## Staphylococcus aureus Staphylococcal protein (SAUSA300_1803)

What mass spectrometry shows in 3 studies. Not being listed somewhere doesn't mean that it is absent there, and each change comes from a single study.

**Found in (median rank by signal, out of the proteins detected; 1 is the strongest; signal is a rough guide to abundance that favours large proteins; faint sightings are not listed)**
• cultured cells: rank 780 of 1600 (2 studies, 310 to 1300)

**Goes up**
• cells of Staphylococcus aureus USA300 LAC grown in TSB | 16 h vs 3 h of growth | 2.9x (n=4)
• Staphylococcus aureus JE2 (MRSA) cultures grown on agar | growth in milk vs growth on bovine serum | 4.9x (n=5)

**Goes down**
• Staphylococcus aureus USA300 Lac (JE2) cells | 6 µM L15 (5 h) vs DMSO | 2x (n=4)
• Staphylococcus aureus JE2 (MRSA) cultures grown on agar | growth on bovine serum vs growth on BHI | 6.6x (n=5)